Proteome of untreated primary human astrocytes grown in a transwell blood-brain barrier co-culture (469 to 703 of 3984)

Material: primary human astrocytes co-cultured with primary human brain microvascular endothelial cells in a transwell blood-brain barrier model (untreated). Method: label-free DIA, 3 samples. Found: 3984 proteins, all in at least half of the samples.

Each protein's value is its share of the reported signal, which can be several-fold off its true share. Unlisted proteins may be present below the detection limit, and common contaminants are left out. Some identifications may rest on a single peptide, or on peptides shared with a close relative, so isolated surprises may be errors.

469. RAB5B [P61020]; 0.037%
470. IMPDH2 [P12268]; 0.037%
471. CCN2 [P29279]; 0.037%
472. SEC31A [O94979]; 0.037%
473. CAND1 [Q86VP6]; 0.036%
474. ERP29 [P30040]; 0.036%
475. RANBP1 [P43487]; 0.036%
476. CDC37 [Q16543]; 0.036%
477. PPP1CC [P36873]; 0.036%
478. STOML2 [Q9UJZ1]; 0.036%
479. ATP6V1B2 [P21281]; 0.036%
480. PRMT1 [Q99873]; 0.036%
481. IGF2R [P11717]; 0.035%
482. XRCC6 [P12956]; 0.035%
483. FHL2 [Q14192]; 0.035%
484. GARS1 [P41250]; 0.035%
485. FARSB [Q9NSD9]; 0.035%
486. FKBP3 [Q00688]; 0.035%
487. CRYAB [P02511]; 0.035%
488. HSPH1 [Q92598]; 0.035%
489. H2BC11/H2BC17/H2BC3/… [P06899]; 0.035%
490. ACTR1A [P61163]; 0.034%
491. CAPZA1 [P52907]; 0.034%
492. CORO1B [Q9BR76]; 0.034%
493. PSMA5 [P28066]; 0.034%
494. YWHAH [Q04917]; 0.034%
495. SSR1 [P43307]; 0.034%
496. SEPTIN11 [Q9NVA2]; 0.034%
497. GSN [P06396]; 0.034%
498. TSPAN3 [O60637]; 0.034%
499. ERP44 [Q9BS26]; 0.034%
500. YARS1 [P54577]; 0.034%
501. AP2M1 [Q96CW1]; 0.034%
502. PSMD2 [Q13200]; 0.034%
503. PLOD1 [Q02809]; 0.034%
504. ECSIT [Q9BQ95]; 0.034%
505. UAP1 [Q16222]; 0.034%
506. CPNE2 [Q96FN4]; 0.034%
507. NIBAN2 [Q96TA1]; 0.034%
508. GNG12 [Q9UBI6]; 0.034%
509. PLOD3 [O60568]; 0.034%
510. PDCD6IP [Q8WUM4]; 0.034%
511. APEX1 [P27695]; 0.033%
512. CTNNA1 [P35221]; 0.033%
513. SEC23A [Q15436]; 0.033%
514. MARCKS [P29966]; 0.033%
515. TNPO1 [Q92973]; 0.033%
516. MYO1B [O43795]; 0.033%
517. IDH2 [P48735]; 0.033%
518. TPD52L2 [O43399]; 0.033%
519. TBCA [O75347]; 0.033%
520. SERPINB6 [P35237]; 0.033%
521. ATP5PO [P48047]; 0.033%
522. RAB2B [Q8WUD1]; 0.033%
523. HSD17B4 [P51659]; 0.033%
524. OTUB1 [Q96FW1]; 0.033%
525. HNRNPL [P14866]; 0.033%
526. PAFAH1B3 [Q15102]; 0.033%
527. PDHA1 [P08559]; 0.033%
528. CPNE1 [Q99829]; 0.032%
529. NQO1 [P15559]; 0.032%
530. AP2A1 [O95782]; 0.032%
531. PSMA7 [O14818]; 0.032%
532. JPT2 [Q9H910]; 0.032%
533. TXN [P10599]; 0.032%
534. RABL3 [Q5HYI8]; 0.032%
535. NACA [E9PAV3]; 0.032%
536. EIF3A [Q14152]; 0.032%
537. COX4I1 [P13073]; 0.032%
538. RPL13A [P40429]; 0.032%
539. S100A11 [P31949]; 0.032%
540. EBP [Q15125]; 0.032%
541. TBCB [Q99426]; 0.032%
542. ATP2A2 [P16615]; 0.032%
543. EIF4A2 [Q14240]; 0.032%
544. MAPK3 [P27361]; 0.032%
545. DDX1 [Q92499]; 0.032%
546. FABP7 [O15540]; 0.032%
547. P3H1 [Q32P28]; 0.032%
548. NEDD8 [Q15843]; 0.032%
549. PSMD13 [Q9UNM6]; 0.032%
550. WARS1 [P23381]; 0.031%
551. ANXA11 [P50995]; 0.031%
552. TFG [Q92734]; 0.031%
553. RPL8 [P62917]; 0.031%
554. RPL35 [P42766]; 0.031%
555. PAFAH1B1 [P43034]; 0.031%
556. RAB13 [P51153]; 0.031%
557. ETF1 [P62495]; 0.03%
558. SRP14 [P37108]; 0.03%
559. EIF3B [P55884]; 0.03%
560. HSD17B10 [Q99714]; 0.03%
561. HLA-A [P04439]; 0.03%
562. EPRS1 [P07814]; 0.03%
563. PSMD11 [O00231]; 0.03%
564. APRT [P07741]; 0.03%
565. MYH14 [Q7Z406]; 0.03%
566. RAB10 [P61026]; 0.03%
567. ATP5PB [P24539]; 0.03%
568. RPS21 [P63220]; 0.03%
569. DSTN [P60981]; 0.03%
570. HLA-C [P10321]; 0.03%
571. LAP3 [P28838]; 0.03%
572. SKP1 [P63208]; 0.03%
573. GART [P22102]; 0.03%
574. COX6B1 [P14854]; 0.03%
575. DECR1 [Q16698]; 0.03%
576. PRKDC [P78527]; 0.03%
577. TMEM109 [Q9BVC6]; 0.03%
578. ATAD3A [Q9NVI7]; 0.029%
579. SRSF7 [Q16629]; 0.029%
580. LMNB2 [Q03252]; 0.029%
581. UBE2V2 [Q15819]; 0.029%
582. SF3B2 [Q13435]; 0.029%
583. COG2 [Q14746]; 0.029%
584. PLOD2 [O00469]; 0.029%
585. P4HA2 [O15460]; 0.029%
586. NAPA [P54920]; 0.029%
587. PSMA3 [P25788]; 0.029%
588. PEA15 [Q15121]; 0.029%
589. SNX3 [O60493]; 0.029%
590. CSTB [P04080]; 0.029%
591. CBR1 [P16152]; 0.029%
592. YBX1 [P67809]; 0.029%
593. PSMD3 [O43242]; 0.029%
594. SNRPB/SNRPN [P14678]; 0.029%
595. PEPD [P12955]; 0.029%
596. SLIRP [Q9GZT3]; 0.029%
597. YES1 [P07947]; 0.029%
598. EMD [P50402]; 0.029%
599. RPL24 [P83731]; 0.028%
600. UGDH [O60701]; 0.028%
601. IARS1 [P41252]; 0.028%
602. AHSA1 [O95433]; 0.028%
603. ATP6V1A [P38606]; 0.028%
604. G3BP1 [Q13283]; 0.028%
605. SAP18 [O00422]; 0.028%
606. MAT2A [P31153]; 0.028%
607. TXNDC12 [O95881]; 0.028%
608. PSMD9 [O00233]; 0.028%
609. FKBP4 [Q02790]; 0.028%
610. ACAT1 [P24752]; 0.028%
611. ARHGAP1 [Q07960]; 0.028%
612. MTCH2 [Q9Y6C9]; 0.028%
613. RPL9 [P32969]; 0.028%
614. BLVRA [P53004]; 0.028%
615. ARL8B [Q9NVJ2]; 0.028%
616. GLUD1 [P00367]; 0.028%
617. HNRNPH3 [P31942]; 0.028%
618. UGP2 [Q16851]; 0.028%
619. TMED9 [Q9BVK6]; 0.028%
620. LAMC1 [P11047]; 0.028%
621. TMX1 [Q9H3N1]; 0.028%
622. NPC2 [P61916]; 0.028%
623. DDB1 [Q16531]; 0.028%
624. HM13 [Q8TCT9]; 0.028%
625. KIF5C [O60282]; 0.028%
626. DPCD [Q9BVM2]; 0.028%
627. PCMT1 [P22061]; 0.028%
628. MTPAP [Q9NVV4]; 0.028%
629. NPEPPS [P55786]; 0.028%
630. ITGA5 [P08648]; 0.028%
631. PGRMC1 [O00264]; 0.027%
632. PSMB4 [P28070]; 0.027%
633. ATP5F1D [P30049]; 0.027%
634. PPP1R7 [Q15435]; 0.027%
635. FDPS [P14324]; 0.027%
636. RPS23 [P62266]; 0.027%
637. PSMB7 [Q99436]; 0.027%
638. TXNRD1 [Q16881]; 0.027%
639. RPL37A [P61513]; 0.027%
640. ANXA4 [P09525]; 0.027%
641. MTHFD1L [Q6UB35]; 0.027%
642. SURF4 [O15260]; 0.027%
643. DDX6 [P26196]; 0.027%
644. PLS3 [P13797]; 0.026%
645. ABCE1 [P61221]; 0.026%
646. TMED2 [Q15363]; 0.026%
647. RPS29 [P62273]; 0.026%
648. IMMT [Q16891]; 0.026%
649. U2SURP [O15042]; 0.026%
650. MAPK1 [P28482]; 0.026%
651. LAMTOR3 [Q9UHA4]; 0.026%
652. NCEH1 [Q6PIU2]; 0.026%
653. RUVBL1 [Q9Y265]; 0.026%
654. FUS [P35637]; 0.026%
655. OSTC [Q9NRP0]; 0.026%
656. CSDE1 [O75534]; 0.026%
657. NAP1L4 [Q99733]; 0.026%
658. PRAF2 [O60831]; 0.026%
659. FBL [P22087]; 0.026%
660. DYNC1I2 [Q13409]; 0.026%
661. PSMC4 [P43686]; 0.026%
662. PSMC3 [P17980]; 0.026%
663. SQSTM1 [Q13501]; 0.026%
664. COPG1 [Q9Y678]; 0.026%
665. ECHS1 [P30084]; 0.026%
666. TFRC [P02786]; 0.026%
667. MOGS [Q13724]; 0.026%
668. TMEM43 [Q9BTV4]; 0.026%
669. EWSR1 [Q01844]; 0.026%
670. RPL28 [P46779]; 0.026%
671. TP53I3 [Q53FA7]; 0.026%
672. ESYT1 [Q9BSJ8]; 0.025%
673. CTNND1 [O60716]; 0.025%
674. HNRNPA3 [P51991]; 0.025%
675. EEA1 [Q15075]; 0.025%
676. PSMD8 [P48556]; 0.025%
677. GBA1 [P04062]; 0.025%
678. NAGK [Q9UJ70]; 0.025%
679. RARS1 [P54136]; 0.025%
680. MARCKSL1 [P49006]; 0.025%
681. RBMX [P38159]; 0.025%
682. SARNP [P82979]; 0.025%
683. ACAA2 [P42765]; 0.025%
684. CSE1L [P55060]; 0.025%
685. ACADVL [P49748]; 0.025%
686. PSMD6 [Q15008]; 0.025%
687. ACO2 [Q99798]; 0.025%
688. COX7C [P15954]; 0.025%
689. ARF1 [P84077]; 0.025%
690. GNB1 [P62873]; 0.025%
691. SAR1A [Q9NR31]; 0.025%
692. GLRX3 [O76003]; 0.025%
693. RPL32 [P62910]; 0.025%
694. MYH10 [P35580]; 0.025%
695. DCLK1 [O15075]; 0.025%
696. STRBP [Q96SI9]; 0.024%
697. VPS37A [Q8NEZ2]; 0.024%
698. GOT1 [P17174]; 0.024%
699. DYNLRB1 [Q9NP97]; 0.024%
700. GSS [P48637]; 0.024%
701. U2AF1 [Q01081]; 0.024%
702. NDUFA4 [O00483]; 0.024%
703. EIF4B [P23588]; 0.024%